Mus musculus Tdp1 – Tyrosyl-DNA phosphodiesterase 1 [Q8BJ37]

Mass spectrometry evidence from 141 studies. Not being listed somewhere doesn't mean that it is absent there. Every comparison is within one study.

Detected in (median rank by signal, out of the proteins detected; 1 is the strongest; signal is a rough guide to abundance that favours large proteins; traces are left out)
- MIN6 cells: #760 of 8300 (1 study)
- spermatocytes: #1800 of 7000 (1 study)
- round spermatids: #1900 of 6100 (2 studies, 1800 to 2000)
- N9 microglia: #2100 of 6300 (1 study)
- somites: #2300 of 7500 (1 study)
- bone marrow inflammatory monocytes: #2200 of 6700 (1 study)
- naive CD4+ T cells: #1900 of 4500 (1 study)
- anterior presomitic mesoderm: #2500 of 7500 (1 study)
- late 1-cell embryo: #2200 of 5200 (2 studies, 1800 to 2500)
- embryonic cerebral cortex: #2400 of 6200 (2 studies, 1900 to 2800)
- late 2-cell embryo: #2200 of 5200 (2 studies, 1800 to 2600)
- MII oocytes: #2200 of 5200 (2 studies, 1800 to 2600)
- T cells: #2500 of 6800 (2 studies, 2100 to 2900)
- posterior presomitic mesoderm: #2700 of 7400 (1 study)
- blood progenitor cells: #2900 of 8300 (1 study)
- spermatogonia: #2400 of 5900 (2 studies, 2400 to 2500)
- gonadal white adipocytes: #2800 of 7600 (1 study)
- pluripotent stem cells: #2700 of 7000 (1 study)
- spinal cord neural stem cells: #2400 of 5400 (1 study)
- B16-F10 cells: #2800 of 7400 (1 study)
- lymph node T cells: #2800 of 7000 (1 study)
- gastruloids: #2400 of 5000 (1 study)
- Ba/F3 cells: #2500 of 5300 (2 studies, 2400 to 2500)
- Th17 cells: #2700 of 6000 (1 study)
- E0771 cells: #2700 of 6000 (1 study)
- B cells: #3000 of 7000 (2 studies, 1900 to 4000)
- ML-1 cells: #3000 of 7000 (1 study)
- bone marrow pro/pre-B cells: #2300 of 4200 (1 study)
- Th2 cells: #3100 of 7200 (2 studies, 2700 to 3500)
- activated CD4+ T cells: #2500 of 4800 (1 study)
- retinal progenitor cells: #2600 of 4700 (1 study)
- oocytes: #2300 of 3700 (1 study)
- neocortex: #2700 of 5100 (1 study)
- pancreatic epithelial cells: #2800 of 5400 (1 study)
- preMegE bone marrow progenitors: #2500 of 4200 (1 study)
- head: #3000 of 5800 (1 study)
- neuroblastoma tumor: #3600 of 8200 (2 studies, 3100 to 4000)
- CGR8 cells: #3100 of 6000 (1 study)
- embryo head: #3400 of 7400 (1 study)
- CD8+ T cells: #3300 of 6900 (8 studies, middle half 2800 to 3900)
- cortical cultures (Mus musculus with Human alphaherpesvirus 1): #2600 of 4100 (1 study)
- NSC-34 cells: #3200 of 6300 (1 study)
- activated B cells: #3600 of 7800 (2 studies)
- cytotoxic T cells: #3300 of 6700 (4 studies, 1800 to 3800)
- cortical cultures: #2700 of 4200 (1 study)
- embryo: #3000 of 5400 (2 studies, 2900 to 3100)
- thymus: #3700 of 7800 (3 studies, 2300 to 4100)
- colon epithelial cells: #2800 of 4700 (1 study)
- immortalized bone marrow-derived macrophages: #3100 of 5400 (2 studies, 2500 to 3700)
- embryonic stem cells: #3000 of 5000 (15 studies, middle half 2800 to 3400)
- lung tumor: #2800 of 4400 (1 study)
- MutuDC cells: #3400 of 6400 (1 study)
- microglia: #3700 of 7400 (3 studies, 3600 to 5000)
- lineage-negative bone marrow cells: #2700 of 4000 (1 study)
- Hoxb8 progenitor cells: #3000 of 4800 (1 study)
- RAW264.7 cells: #3400 of 6200 (1 study)
- LM3 cells: #3300 of 5800 (1 study)
- bone marrow monocytes: #2800 of 4100 (1 study)
- BV-2 cells: #3500 of 6200 (3 studies, 1600 to 4900)
- CD4+ T cells: #3800 of 7100 (6 studies, 3100 to 4600)
- spinal cord macrophages: #4200 of 8400 (1 study)
- B16 cells: #3400 of 5600 (1 study)
- MH22a cells: #3600 of 6300 (1 study)
- brain: #4200 of 8300 (2 studies, 3200 to 5100)
- retina: #3900 of 7300 (1 study)
- embryonic fibroblasts: #3900 of 6900 (5 studies, 3700 to 5700)
- IMG microglial cells: #4200 of 7700 (2 studies, 3600 to 4800)
- cortical neurons (Mus musculus with West Nile virus): #3400 of 4800 (1 study)
- testis: #4100 of 7200 (5 studies, 2900 to 4900)
- immortalized macrophages: #3400 of 4900 (1 study)
- iKras PDAC cells: #3500 of 5100 (1 study)
- bEnd.3 cells: #3700 of 5600 (1 study)
- spleen B cells: #3800 of 5900 (2 studies, 3300 to 4200)
- C2C12 cells: #4200 of 7200 (1 study)
- BMA3.1A7 cells: #3700 of 5500 (1 study)
- lung adenocarcinoma cells: #3700 of 5500 (1 study)
- AML cells: #3700 of 5600 (1 study)
- ovary: #4400 of 7900 (1 study)
- muscle stem cells: #4300 of 6900 (1 study)
- cortical neurons: #4400 of 7000 (2 studies, 3300 to 5500)
- cortical astrocytes: #4200 of 6500 (1 study)
- bone marrow: #4700 of 7600 (2 studies, 4300 to 5100)
- jejunum: #4800 of 7600 (2 studies, 3000 to 6600)
- spinal cord stem cell cultures: #4800 of 7700 (1 study)
- pancreatic cancer cells: #4600 of 7100 (1 study)
- glomeruli: #5500 of 9700 (1 study)
- spleen: #5400 of 8300 (5 studies, 4300 to 5400)
- hepatoma cells: #5500 of 8600 (1 study)
- podocytes: #5200 of 7400 (1 study)
- fibroblasts: #5500 of 7900 (1 study)

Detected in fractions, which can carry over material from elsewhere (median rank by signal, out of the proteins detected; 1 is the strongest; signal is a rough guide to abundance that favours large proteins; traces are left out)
- embryonic stem cells, chromatin: #850 of 7900 (1 study)

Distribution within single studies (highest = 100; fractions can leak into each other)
- microglia 100, BV-2 cells 47, cultured microglia 8

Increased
- LPS + IL-4 stimulation vs naive — primary B cells from mouse lymph nodes, activated in culture — 2.9x (n=3)
- LPS and IL-4 (24 h) vs naive — CD19+ B cells sorted from lymph nodes of adult C57BL/6 mice — 1.5x (n=3)
- anti-IgM + anti-CD40 (40 h) vs naive — B cells purified from lymph nodes of adult C57BL/6 mice — 1.6x (n=3)
- CD3/CD28 stimulation for 48 h vs not stimulated, Foxk1 knockout — CD8+ T cells from wild-type mice — 1.8x (n=4)
- serum/LIF steady state vs 2iL ground state — mouse E14Tg2a embryonic stem cells — 1.7x (n=3)
- epiblast-like stem cells (72 h) vs 2iL ground state — mouse E14Tg2a embryonic stem cells — 1.8x (n=3)
- liver-specific Uox knockout vs control — kidney of mice with hepatocyte-specific Uox deletion and control mice — 1.8x (n=6)
- CDAHFD vs regular chow — liver of mice — 1.5x (n=6)
- Pkp2 conditional knockout vs control — right ventricle of mice — 1.6x (n=5)
- round spermatids vs late diplotene spermatocytes — sorted male germ cells from mouse testis — 1.7x (n=3)

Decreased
- Myc knockout vs control — splenic follicular B cells from mice, sorted and activated in culture with anti-IgM and IL-4 for 24 h — 1.6x (n=3)
- 4 weeks vs 1 week of age — brain of C57BL/6J mice — 1.6x (n=9)
- CYLD-deficient vs wild-type, day 3 of reprogramming — mouse embryonic fibroblasts and early iPSC colonies during reprogramming with Yamanaka factors — 2.2x (n=3)
- CYLD-deficient vs wild-type, day 4 of reprogramming — mouse embryonic fibroblasts and early iPSC colonies during reprogramming with Yamanaka factors — 1.8x (n=3)
- Pam3CSK4 priming then transfected lipid IVa vs untreated — immortalized bone-marrow-derived macrophages from mice — 2.5x (n=3)
- 4 weeks vs 1 week of age — kidney of C57BL/6J mice — 1.8x (n=10)
- IgE and IL-33 vs untreated — cultured primary mouse mast cells — 1.8x (n=4)
- IL-4 and IL-33 vs untreated — cultured primary mouse mast cells — 2x (n=4)
- IgE, IL-4 and IL-33 vs untreated — cultured primary mouse mast cells — 1.8x (n=4)
- tirapazamine-resistant subline (kept in 5 µM tirapazamine) vs parental line — mouse MH22a hepatoma cells — 1.5x (n=3)
- 4F mini-oocytes (day 21) vs in vivo fully grown oocytes — oocyte-like cells (mini-oocytes) induced in culture from mouse embryonic stem cells vs fully grown oocytes collected from ovaries of mice — 1.7x (n=3)
- 8F mini-oocytes (day 21) vs in vivo fully grown oocytes — oocyte-like cells (mini-oocytes) induced in culture from mouse embryonic stem cells vs fully grown oocytes collected from ovaries of mice — 1.7x (n=3)
- hypoxia vs normoxia, wild type — murine T cells — 1.7x (n=4)

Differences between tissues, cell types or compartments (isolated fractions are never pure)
- preCFU-E vs preMegE, both wild type — Mus musculus — 1.6x lower (n=3)
- thymus vs spleen — Mus musculus — 3x higher (n=3)

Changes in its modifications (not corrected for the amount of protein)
- S118 phosphorylation (Q8BJ37): EPO vs untreated, wild-type JAK2 — mouse Ba/F3 pro-B cells expressing JAK2 — 4.9x lower (n=4)
- S119 phosphorylation (Q8BJ37): Fgfr2 lacking exon 18 overexpression vs GFP — mouse NMuMG mammary epithelial cells stably expressing the indicated construct — 1.6x lower (n=4)
- S132 phosphorylation (Q8BJ37): HBSS starvation (1 h) vs fed DMEM, in ULK1-re-expressing cells — ULK1/ULK2 double knockout mouse embryonic fibroblasts — 1.6x higher (n=5)
- S132 phosphorylation (Q8BJ37): long-acting glucagon analogue vs vehicle, chow diet — liver of mice — 1.6x lower (n=4)
- S2 phosphorylation (Q8BJ37): JAK2 V617F vs wild-type JAK2, both untreated — mouse Ba/F3 pro-B cells expressing JAK2 — 1.5x lower (n=4)
- S310 phosphorylation (Q8BJ37): MEK inhibitor vs DMSO — mouse Ba/F3 pro-B cells expressing JAK2 V617F — quantified only in MEK inhibitor (n=4)